Drosophila melanogaster Sulfatase-modifying factor enzyme-like domain-containing protein (Dmel\CG7049) [Q9W0U6]

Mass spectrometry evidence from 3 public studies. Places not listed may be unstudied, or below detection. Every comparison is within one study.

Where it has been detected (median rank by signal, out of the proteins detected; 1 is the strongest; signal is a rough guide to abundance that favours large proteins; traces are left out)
- S2R+ cells  rank 2500 of 4200 (1 study)
- testis  rank 3700 of 5700 (1 study)
- prepupa  rank 4600 of 6900 (1 study)